# SPAC1B3.20 (Uncharacterized protein C1B3.20) in Schizosaccharomyces pombe

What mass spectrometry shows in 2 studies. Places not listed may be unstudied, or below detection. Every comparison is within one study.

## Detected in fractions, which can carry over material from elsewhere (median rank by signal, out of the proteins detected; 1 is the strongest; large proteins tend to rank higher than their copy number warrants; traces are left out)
cultured cells, culture medium	#340 of 2800 (1 study)

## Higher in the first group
phosphate-free medium for 4 h vs before starvation — Schizosaccharomyces pombe whole-cell lysates — 1.7x
phosphate-free medium for 8 h vs before starvation — Schizosaccharomyces pombe whole-cell lysates — 2.5x
phosphate-free medium for 12 h vs before starvation — Schizosaccharomyces pombe whole-cell lysates — 2.7x
phosphate-free medium for 24 h vs before starvation — Schizosaccharomyces pombe whole-cell lysates — 2.8x